alpha-1,2-Mannosidase (man1a1), Danio rerio

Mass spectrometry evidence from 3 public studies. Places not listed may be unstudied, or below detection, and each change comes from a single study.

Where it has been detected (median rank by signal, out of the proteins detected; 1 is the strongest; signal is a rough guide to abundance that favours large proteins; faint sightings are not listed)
  PAC2 cells [rank 2700 of 6400 (1 study)]
  larval trunk [rank 4300 of 6800 (1 study)]
  embryo [rank 4800 of 7700 (1 study)]